Title: PCI domain-containing protein 2 homolog (C27F2.10) in Caenorhabditis elegans

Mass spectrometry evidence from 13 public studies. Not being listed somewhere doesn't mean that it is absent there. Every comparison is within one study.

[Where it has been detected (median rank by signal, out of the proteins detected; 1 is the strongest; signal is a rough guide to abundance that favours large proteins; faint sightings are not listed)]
• embryo | #1200 of 1900 (1 study)
• young adult | #2300 of 5400 (1 study)
• whole organism | #2600 of 5300 (1 study)
• larva | #2200 of 3300 (1 study)
• whole body | #2800 of 5300 (4 studies, 2500 to 3700)
• gravid adult | #2300 of 3400 (1 study)
• whole animal | #3200 of 5500 (2 studies, 3000 to 3400)
• L4 larva | #3800 of 6000 (1 study)

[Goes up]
• day 6 vs day 0, wild type, in insoluble protein aggregates from Caenorhabditis elegans: 1.6x (n=3)
• added Hsp16.2 vs no added chaperone, in insoluble fraction of lysate from non-synchronized hsp-17 deletion Caenorhabditis elegans heated at 37 °C: quantified only in plus Hsp16.2 (n=4)